## Cardiotrophin-1 (Ctf1) in Mus musculus [Q60753]

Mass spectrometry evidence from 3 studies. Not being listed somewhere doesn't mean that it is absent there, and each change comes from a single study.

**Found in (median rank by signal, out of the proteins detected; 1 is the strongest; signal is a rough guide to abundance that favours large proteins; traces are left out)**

- C2C12 myotubes  no. 2200 of 3600 (1 study)
- embryonic stem cells  no. 5000 of 7200 (1 study)

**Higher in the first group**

- C2C12 mouse myoblast cells; Zbed6 knockout vs wild type: 2.5-fold

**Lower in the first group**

- C2C12 mouse myotubes; sorafenib vs DMSO: quantified only in DMSO control (n=3)
- mouse embryonic stem cells (E14TG2a) differentiated towards epiblast-like cells; 72 h of epiblast-like cell induction vs untreated: 1.6-fold (n=4)